# Triticum aestivum CAMPLR22A2D_LOCUS4422 Genome assembly chromosome: II [W5ASF3]

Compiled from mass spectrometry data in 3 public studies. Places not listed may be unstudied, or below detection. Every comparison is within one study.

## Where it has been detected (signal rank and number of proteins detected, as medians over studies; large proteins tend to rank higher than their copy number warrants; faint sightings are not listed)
wheat flour [no. 360 of 1900 (1 study)]
root [no. 1300 of 6100 (1 study)]
leaf [no. 1800 of 4100 (1 study)]